## Neurospora crassa rsm25 Small ribosomal subunit protein mS23 [Q873E4]

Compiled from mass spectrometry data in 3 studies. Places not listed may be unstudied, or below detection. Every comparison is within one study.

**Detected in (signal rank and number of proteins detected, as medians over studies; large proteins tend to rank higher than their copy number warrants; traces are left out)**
• cultured cells	no. 1300 of 3200 (2 studies, 980 to 1500)
• mycelium	no. 1500 of 3600 (1 study)
• conidia	no. 2000 of 3600 (1 study)